Plasma membrane-enriched proteome of human NBLS neuroblastoma cells (rows 1–302 of 4836)

NBLS is a human neuroblastoma cell line, a model of the childhood tumour of sympathetic nervous system precursors. Plasma membranes were enriched by sucrose density-gradient ultracentrifugation from homogenised cells and analysed by label-free mass spectrometry. The goal was to map surface proteins that might be targeted by immunotherapies.

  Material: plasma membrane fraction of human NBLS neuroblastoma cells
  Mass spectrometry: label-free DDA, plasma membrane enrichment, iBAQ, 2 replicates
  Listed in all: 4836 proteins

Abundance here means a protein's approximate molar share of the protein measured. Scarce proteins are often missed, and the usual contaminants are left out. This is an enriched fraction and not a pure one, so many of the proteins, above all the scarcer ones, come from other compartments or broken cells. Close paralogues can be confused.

| rank | gene | abundance (%) | usual location |
| --- | --- | --- | --- |
| 1 | ACTG1 | 3.1 | cytoplasm and cytoskeleton |
| 2 | GAP43 | 1.6 | cell membrane and cell projection |
| 3 | TUBA1B | 1.5 | cytoplasm and cytoskeleton |
| 4 | CALM3/CALM2/CALM1 | 1.5 | cytoplasm and cytoskeleton |
| 5 | GNB1 | 1.4 |  |
| 6 | TUBB2B | 1.3 | cytoplasm and cytoskeleton |
| 7 | GAPDH | 1.1 | cytoplasm and cytosol |
| 8 | GNG2 | 1.1 | cell membrane |
| 9 | CFL1 | 1 | nucleus and cytoplasm |
| 10 | GNG4 | 0.82 | cell membrane |
| 11 | HSP90AB1 | 0.61 | cytoplasm and melanosome |
| 12 | YWHAE | 0.56 | nucleus and cytoplasm |
| 13 | HSPA5 | 0.56 | endoplasmic reticulum and melanosome |
| 14 | H4C1 | 0.54 | nucleus and chromosome |
| 15 | CALR | 0.53 | endoplasmic reticulum and cytoplasm |
| 16 | GNAI2 | 0.53 | cytoplasm and cytoskeleton |
| 17 | PKM | 0.53 | cytoplasm and nucleus |
| 18 | RAB7A | 0.51 | cytoplasmic vesicle and phagosome membrane |
| 19 | SLC1A5 | 0.5 | cell membrane and melanosome |
| 20 | PPIB | 0.5 | virion and endoplasmic reticulum |
| 21 | SCG2 | 0.49 | secreted |
| 22 | H2AC7/H2AC14/H2AC12/… | 0.47 | nucleus and chromosome |
| 23 | PDIA3 | 0.47 | endoplasmic reticulum and melanosome |
| 24 | ALDOA | 0.46 | cytoplasm and myofibril |
| 25 | GNB2 | 0.46 | cytoplasm and perinuclear region |
| 26 | ATP1A1 | 0.44 | cell membrane and basolateral cell membrane |
| 27 | CD9 | 0.44 | cell membrane and membrane |
| 28 | GNAO1 | 0.43 | cell membrane and membrane |
| 29 | SCARB2 | 0.42 | lysosome |
| 30 | HSPA8 | 0.41 | cytoplasm and melanosome |
| 31 | PFN1 | 0.41 | cytoplasm and cytoskeleton |
| 32 | BSG | 0.4 | melanosome and cell membrane |
| 33 | MARCKS | 0.39 | cell membrane and cytoplasm |
| 34 | RAB10 | 0.39 | cytoplasmic vesicle membrane and Golgi |
| 35 | GAL | 0.39 | secreted |
| 36 | FLOT1 | 0.37 | cell membrane and endosome |
| 37 | PDIA6 | 0.37 | endoplasmic reticulum and cell membrane |
| 38 | PSAP | 0.36 | lysosome and secreted |
| 39 | TUBB | 0.36 | cytoplasm and cytoskeleton |
| 40 | PPIA | 0.35 | cytoplasm and secreted |
| 41 | RAC1 | 0.35 | cell membrane and melanosome |
| 42 | RAP1B/RAP1BL | 0.34 | cell membrane and cytoplasm |
| 43 | LAMTOR5 | 0.34 | lysosome and cytoplasm |
| 44 | CHGA | 0.34 | secreted and cytoplasmic vesicle |
| 45 | VAMP3 | 0.34 | early endosome membrane and recycling endosome membrane |
| 46 | EEF1A1/EEF1A1P5 | 0.34 | cytoplasm and nucleus |
| 47 | HSP90B1 | 0.34 | endoplasmic reticulum and sarcoplasmic reticulum lumen |
| 48 | YWHAZ | 0.34 | cytoplasm and melanosome |
| 49 | ANXA2/ANXA2P2 | 0.33 | secreted and extracellular space |
| 50 | VGF | 0.32 | secreted and cytoplasmic vesicle |
| 51 | RPL22 | 0.32 | cytoplasm |
| 52 | YWHAQ | 0.31 | cytoplasm |
| 53 | UCHL1 | 0.31 | cytoplasm and endoplasmic reticulum |
| 54 | GNG12 | 0.31 | cell membrane |
| 55 | H2BC14/H2BC15/H2BC9/… | 0.31 | nucleus and chromosome |
| 56 | RAB11A | 0.31 | cell membrane and endosome membrane |
| 57 | BASP1 | 0.31 | cell membrane and cell projection |
| 58 | RAB6A | 0.31 | Golgi and cytoplasmic vesicle |
| 59 | ITGB1 | 0.3 | cell membrane and cell projection |
| 60 | ENO1 | 0.3 | cytoplasm and cell membrane |
| 61 | CANX | 0.3 | endoplasmic reticulum and mitochondrion |
| 62 | NPM1 | 0.29 | nucleus and nucleolus |
| 63 | STRA6 | 0.29 | cell membrane |
| 64 | ATP1B1 | 0.28 | cell membrane and apical cell membrane |
| 65 | ATP1B3 | 0.27 | apical cell membrane and basolateral cell membrane |
| 66 | S100A11 | 0.26 | cytoplasm and nucleus |
| 67 | SLC16A1 | 0.26 | cell membrane and basolateral cell membrane |
| 68 | RPS27A/UBB/UBC | 0.25 | cytoplasm and nucleus |
| 69 | PRDX1 | 0.25 | cytoplasm and melanosome |
| 70 | RPL12 | 0.25 | cytoplasm |
| 71 | TMED10 | 0.25 | endoplasmic reticulum and Golgi |
| 72 | FLOT2 | 0.25 | cell membrane and membrane |
| 73 | H1-2 | 0.25 | nucleus and chromosome |
| 74 | SCAMP3 | 0.25 | membrane |
| 75 | SERPINH1 | 0.25 | endoplasmic reticulum |
| 76 | ACTC1/ACTA1/ACTG2/… | 0.24 | cytoplasm and cytoskeleton |
| 77 | NGFR | 0.24 | cell membrane and cytoplasm |
| 78 | VAPA | 0.24 | endoplasmic reticulum and cell membrane |
| 79 | RFTN1 | 0.24 | cell membrane and cytoplasm |
| 80 | EEF1A2 | 0.23 | endoplasmic reticulum |
| 81 | TMED2 | 0.23 | cytoplasmic vesicle membrane and cytoplasmic vesicle |
| 82 | PTMA | 0.23 | nucleus |
| 83 | GNAI3 | 0.23 | cytoplasm and cell membrane |
| 84 | STMN1 | 0.23 | cytoplasm and cytoskeleton |
| 85 | ATP5F1B | 0.22 | mitochondrion |
| 86 | NCAM1 | 0.22 | cell membrane and secreted |
| 87 | TPM4 | 0.22 | cytoplasm and cytoskeleton |
| 88 | MYO1B | 0.22 |  |
| 89 | HSP90AA1 | 0.22 | nucleus and cytoplasm |
| 90 | GNAQ | 0.22 | cell membrane and Golgi |
| 91 | CTSB | 0.21 | lysosome and melanosome |
| 92 | CD59 | 0.21 | cell membrane and secreted |
| 93 | CTNNA1 | 0.21 | cytoplasm and cytoskeleton |
| 94 | S100A10 | 0.21 |  |
| 95 | LAMTOR1 | 0.21 | lysosome and late endosome membrane |
| 96 | SLC7A5 | 0.21 | apical cell membrane and cell membrane |
| 97 | SLC31A1 | 0.21 | cell membrane and early endosome membrane |
| 98 | RAB5C | 0.21 | cell membrane and early endosome membrane |
| 99 | SPCS1 | 0.21 | endoplasmic reticulum |
| 100 | SNAP25 | 0.21 | cytoplasm and perinuclear region |
| 101 | LAMTOR3 | 0.21 | late endosome membrane |
| 102 | RPL30 | 0.2 | cytoplasm |
| 103 | RAB1A | 0.2 | Golgi and endoplasmic reticulum |
| 104 | NME2/NME2P1 | 0.2 | cytoplasm and cell projection |
| 105 | RHOA/RHOC | 0.2 | cell membrane and cytoplasm |
| 106 | RAB2A | 0.2 | endoplasmic reticulum and melanosome |
| 107 | LDHA | 0.2 | cytoplasm |
| 108 | YWHAG | 0.19 | cytoplasm and cytosol |
| 109 | HMGB1/HMGB1P1 | 0.19 | nucleus and chromosome |
| 110 | ATP1A3 | 0.19 | cell membrane |
| 111 | TUBB4B | 0.19 | cytoplasm and cytoskeleton |
| 112 | PRDX2 | 0.19 | cytoplasm |
| 113 | GNA11 | 0.19 | cell membrane and cytoplasm |
| 114 | RPLP2 | 0.19 |  |
| 115 | CYB5R3 | 0.18 | endoplasmic reticulum and mitochondrion |
| 116 | MYL12A/MYL12B/MYL9 | 0.18 |  |
| 117 | SPTBN1 | 0.18 | cytoplasm and cytoskeleton |
| 118 | PRKCSH | 0.17 | endoplasmic reticulum |
| 119 | CKB | 0.17 | cytoplasm and cytosol |
| 120 | THY1 | 0.17 | cell membrane |
| 121 | SPTAN1 | 0.17 | cytoplasm and cytoskeleton |
| 122 | GNG5 | 0.17 | cell membrane |
| 123 | DPM3 | 0.17 | endoplasmic reticulum |
| 124 | RPL8 | 0.17 | cytoplasm |
| 125 | GNAS | 0.17 | cell membrane and apical cell membrane |
| 126 | RPLP0/RPLP0P6 | 0.17 | nucleus and cytoplasm |
| 127 | SPRY4 | 0.17 | cytoplasm and cell projection |
| 128 | CYB5A | 0.17 | endoplasmic reticulum and microsome membrane |
| 129 | EEF2 | 0.17 | cytoplasm and nucleus |
| 130 | NUCB1 | 0.17 | Golgi and cytoplasm |
| 131 | FXYD6 | 0.17 | cell membrane |
| 132 | RAB14 | 0.16 | recycling endosome and early endosome membrane |
| 133 | L1CAM | 0.16 | cell membrane and cell projection |
| 134 | PGAM1 | 0.16 |  |
| 135 | RPL7 | 0.16 | cytoplasm |
| 136 | SLC3A2 | 0.16 | apical cell membrane and cell membrane |
| 137 | RPL10 | 0.16 | cytoplasm |
| 138 | GANAB | 0.16 | endoplasmic reticulum and Golgi |
| 139 | MARCKSL1 | 0.16 | cytoplasm and cytoskeleton |
| 140 | PGK1 | 0.16 | cytoplasm and cytosol |
| 141 | LDHB | 0.16 | cytoplasm and mitochondrion |
| 142 | CNIH4 | 0.16 | membrane and endoplasmic reticulum |
| 143 | ARHGDIA | 0.16 | cytoplasm |
| 144 | H3C1/H3-4 | 0.16 | nucleus and chromosome |
| 145 | RAB35 | 0.15 | cell membrane and membrane |
| 146 | DBH | 0.15 | cytoplasmic vesicle and secretory vesicle lumen |
| 147 | H1-5 | 0.15 | nucleus and chromosome |
| 148 | SCG3 | 0.15 | cytoplasmic vesicle and secretory vesicle |
| 149 | RPL18 | 0.15 | cytoplasm and cytosol |
| 150 | RALA | 0.15 | cell membrane and cleavage furrow |
| 151 | RPL13 | 0.15 | cytoplasm |
| 152 | HSPB1 | 0.15 | cytoplasm and nucleus |
| 153 | ARL6IP5 | 0.15 | endoplasmic reticulum and cell membrane |
| 154 | ATP6V1G1 | 0.15 | apical cell membrane |
| 155 | CDC42 | 0.14 | cell membrane and cytoplasm |
| 156 | MPDU1 | 0.14 | membrane |
| 157 | CALU | 0.14 | endoplasmic reticulum and Golgi |
| 158 | TSPY1/TSPY10/TSPY3/… | 0.14 | cytoplasm and nucleus |
| 159 | P4HB | 0.14 | endoplasmic reticulum and melanosome |
| 160 | RPL31 | 0.14 | cytoplasm |
| 161 | LAMP1 | 0.14 | lysosome and endosome membrane |
| 162 | BCAP31 | 0.14 | endoplasmic reticulum |
| 163 | DBN1 | 0.14 | cytoplasm and cell projection |
| 164 | RPN2 | 0.14 | endoplasmic reticulum |
| 165 | RTN4 | 0.13 | endoplasmic reticulum and cell membrane |
| 166 | HRAS | 0.13 | cell membrane and Golgi |
| 167 | ATP6V1B2 | 0.13 | apical cell membrane and melanosome |
| 168 | RPL29 | 0.13 | cytoplasm |
| 169 | CACNA2D1 | 0.13 | membrane and cell membrane |
| 170 | TMED9 | 0.13 | endoplasmic reticulum and Golgi |
| 171 | STXBP1 | 0.13 | cytoplasm and cytosol |
| 172 | RPL4 | 0.13 | cytoplasm |
| 173 | VIM | 0.13 | cytoplasm and cytoskeleton |
| 174 | PPT1 | 0.13 | lysosome and secreted |
| 175 | DNAJC5 | 0.13 | cytoplasm and cytosol |
| 176 | ATP6V0A1 | 0.13 | cytoplasmic vesicle and clathrin-coated vesicle membrane |
| 177 | RALB | 0.13 | cell membrane and midbody |
| 178 | ATP6V1E1 | 0.13 | apical cell membrane and cytoplasmic vesicle |
| 179 | GNA13 | 0.13 | cell membrane and melanosome |
| 180 | ITGA1 | 0.13 | membrane |
| 181 | RPL10A | 0.13 | cytoplasm |
| 182 | RPL36 | 0.13 | cytoplasm and cytosol |
| 183 | JUP | 0.13 | cell junction and adherens junction |
| 184 | ATP6V0D1 | 0.13 | membrane and lysosome |
| 185 | PHB1 | 0.12 | mitochondrion and nucleus |
| 186 | RPL6 | 0.12 | cytoplasm and cytosol |
| 187 | PPP1CA | 0.12 | cytoplasm and nucleus |
| 188 | RAB2B | 0.12 | cell membrane and endoplasmic reticulum |
| 189 | RPL7A | 0.12 | cytoplasm |
| 190 | DPYSL2 | 0.12 | cytoplasm and cytosol |
| 191 | ATP5F1A | 0.12 | mitochondrion and cell membrane |
| 192 | SLC25A6 | 0.12 | mitochondrion and membrane |
| 193 | GNG3 | 0.12 | cell membrane |
| 194 | RPS14 | 0.12 | cytoplasm and nucleus |
| 195 | TM9SF2 | 0.12 | endosome membrane and Golgi |
| 196 | ABCB6 | 0.12 | cell membrane and mitochondrion |
| 197 | TM9SF3 | 0.12 | membrane |
| 198 | SLC5A6 | 0.12 | cell membrane and apical cell membrane |
| 199 | CRABP1 | 0.11 | cytoplasm |
| 200 | RHOG | 0.11 | cell membrane |
| 201 | SCAMP1 | 0.11 | Golgi and recycling endosome membrane |
| 202 | SET | 0.11 | cytoplasm and cytosol |
| 203 | ARL8B | 0.11 | late endosome membrane and lysosome |
| 204 | ATP2A2 | 0.11 | endoplasmic reticulum and sarcoplasmic reticulum membrane |
| 205 | CD81 | 0.11 | cell membrane and basolateral cell membrane |
| 206 | SLC1A4 | 0.11 | membrane and melanosome |
| 207 | LAMTOR2 | 0.11 | late endosome membrane and lysosome |
| 208 | ANP32A | 0.11 | nucleus and cytoplasm |
| 209 | RPL27 | 0.11 | cytoplasm and cytosol |
| 210 | HSPD1 | 0.11 | mitochondrion |
| 211 | ARVCF | 0.11 | cell junction and adherens junction |
| 212 | RPL19 | 0.11 | cytoplasm |
| 213 | EIF5A/EIF5AL1 | 0.11 | cytoplasm and nucleus |
| 214 | TUBA1A | 0.11 | cytoplasm and cytoskeleton |
| 215 | VAPB | 0.1 | endoplasmic reticulum |
| 216 | SUMO2 | 0.1 | nucleus and pml body |
| 217 | LMAN1 | 0.1 | endoplasmic reticulum and Golgi |
| 218 | SCAMP5 | 0.1 | cell membrane and Golgi |
| 219 | RPL23A | 0.1 | cytoplasm and nucleus |
| 220 | RPN1 | 0.1 | endoplasmic reticulum and melanosome |
| 221 | RPL23 | 0.1 | cytoplasm |
| 222 | CTNNB1 | 0.1 | cytoplasm and nucleus |
| 223 | IER3IP1 | 0.1 | endoplasmic reticulum |
| 224 | SCAMP4 | 0.1 | membrane |
| 225 | M6PR | 0.099 | lysosome |
| 226 | RPS20 | 0.098 | cytoplasm |
| 227 | PLD3 | 0.098 | endoplasmic reticulum and lysosome |
| 228 | NRP1 | 0.098 | secreted and mitochondrion |
| 229 | MYADM | 0.098 | membrane |
| 230 | RPLP1 | 0.098 |  |
| 231 | RPS13 | 0.097 | cytoplasm and nucleus |
| 232 | RPL3 | 0.096 | nucleus and nucleolus |
| 233 | VCP | 0.096 | cytoplasm and cytosol |
| 234 | MAGEA4 | 0.095 |  |
| 235 | RPS8 | 0.095 | cytoplasm and membrane |
| 236 | STX1A | 0.095 | cytoplasmic vesicle and secretory vesicle |
| 237 | SYP | 0.094 | cytoplasmic vesicle and secretory vesicle |
| 238 | ATP5MK | 0.093 | mitochondrion |
| 239 | RPS28 | 0.093 | cytoplasm and cytosol |
| 240 | EPB41L3 | 0.093 | cytoplasm and cytoskeleton |
| 241 | SEPTIN2 | 0.093 | cytoplasm and cytoskeleton |
| 242 | LYN | 0.092 | cell membrane and nucleus |
| 243 | RPS5 | 0.091 | cytoplasm and nucleus |
| 244 | SSR4 | 0.091 | endoplasmic reticulum |
| 245 | ATP6V1A | 0.091 | cytoplasm and cytosol |
| 246 | PHB2 | 0.09 | mitochondrion and cytoplasm |
| 247 | SEC61B | 0.09 | endoplasmic reticulum |
| 248 | SOD1 | 0.09 | cytoplasm and nucleus |
| 249 | TMED7 | 0.09 | endoplasmic reticulum and Golgi |
| 250 | HNRNPK | 0.089 | cytoplasm and nucleus |
| 251 | RPL15 | 0.089 | cytoplasm |
| 252 | MYL6 | 0.087 |  |
| 253 | GDI2 | 0.087 | cytoplasm and membrane |
| 254 | CLTC | 0.087 | cytoplasmic vesicle membrane and membrane |
| 255 | PPP2R1A | 0.087 | cytoplasm and nucleus |
| 256 | ESYT1 | 0.086 | endoplasmic reticulum and cell membrane |
| 257 | SEC22B | 0.086 | endoplasmic reticulum and Golgi |
| 258 | YWHAB | 0.085 | cytoplasm and melanosome |
| 259 | LAMTOR4 | 0.085 | lysosome |
| 260 | CTNNA2 | 0.084 | cell membrane and cytoplasm |
| 261 | RPS7 | 0.083 | cytoplasm and cytoskeleton |
| 262 | HINT1 | 0.083 | cytoplasm and nucleus |
| 263 | HACD3 | 0.083 | endoplasmic reticulum |
| 264 | COMT | 0.083 | cytoplasm and cell membrane |
| 265 | MYL6B | 0.081 |  |
| 266 | ANXA6 | 0.081 | cytoplasm and melanosome |
| 267 | MYO1C | 0.081 | cytoplasm and nucleus |
| 268 | CRH | 0.081 | secreted |
| 269 | RPS12 | 0.079 | cytoplasm and nucleus |
| 270 | RANBP1 | 0.079 |  |
| 271 | ATP2B1 | 0.079 | cell membrane and basolateral cell membrane |
| 272 | NME1 | 0.079 | cytoplasm and nucleus |
| 273 | CCT5 | 0.079 | cytoplasm and cytoskeleton |
| 274 | CCT2 | 0.078 | cytoplasm |
| 275 | MYH9 | 0.077 | cytoplasm and cytoskeleton |
| 276 | CCT8 | 0.077 | cytoplasm and cytoskeleton |
| 277 | RPL5 | 0.077 | cytoplasm and nucleus |
| 278 | CDH2 | 0.077 | cell membrane and sarcolemma |
| 279 | TECR | 0.076 | endoplasmic reticulum |
| 280 | GNB4 | 0.076 |  |
| 281 | EIF4A1 | 0.075 | cytoplasm and perinuclear region |
| 282 | RPSA | 0.075 | cell membrane and cytoplasm |
| 283 | ATP6V1F | 0.075 | cytoplasmic vesicle and secretory vesicle |
| 284 | SURF4 | 0.075 | endoplasmic reticulum and Golgi |
| 285 | SLC10A4 | 0.075 | cell membrane |
| 286 | CHGB | 0.075 | secreted |
| 287 | PRDX6 | 0.074 | cytoplasm and lysosome |
| 288 | RAB1B | 0.074 | cytoplasm and membrane |
| 289 | PCSK1N | 0.073 | secreted and Golgi |
| 290 | LNPK | 0.073 | endoplasmic reticulum |
| 291 | YWHAH | 0.073 |  |
| 292 | TM9SF4 | 0.073 | membrane and Golgi |
| 293 | RAP1A | 0.073 | cell membrane and cytoplasm |
| 294 | RER1 | 0.072 | Golgi |
| 295 | CTAG1A | 0.072 | cytoplasm |
| 296 | SLC25A3 | 0.072 | mitochondrion |
| 297 | MYH10 | 0.072 | cell projection and lamellipodium |
| 298 | RPL18A | 0.07 | cytoplasm |
| 299 | STX12 | 0.07 | endosome membrane and Golgi |
| 300 | REEP5 | 0.07 | endoplasmic reticulum and sarcoplasmic reticulum membrane |
| 301 | CCT6A | 0.07 | cytoplasm |
| 302 | RPL35 | 0.069 | cytoplasm |

Besides GAP43 near the top, secretory-granule proteins typical of neuroendocrine cells are well represented: secretogranin-2, chromogranin-A, VGF and galanin. Their presence suggests that dense-core secretory vesicles co-purify with the plasma membrane in this preparation.